LOC100817414 (5-oxoprolinase), Glycine max [I1KQZ7]

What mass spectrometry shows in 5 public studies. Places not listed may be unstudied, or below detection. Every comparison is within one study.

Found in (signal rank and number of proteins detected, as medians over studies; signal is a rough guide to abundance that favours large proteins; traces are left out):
- root — no. 1300 of 5500 (1 study)
- seed — no. 1000 of 3500 (1 study)
- alternative protein food — no. 1600 of 4300 (1 study)
- tofu — no. 910 of 1300 (1 study)
- leaf — no. 2200 of 7200 (1 study)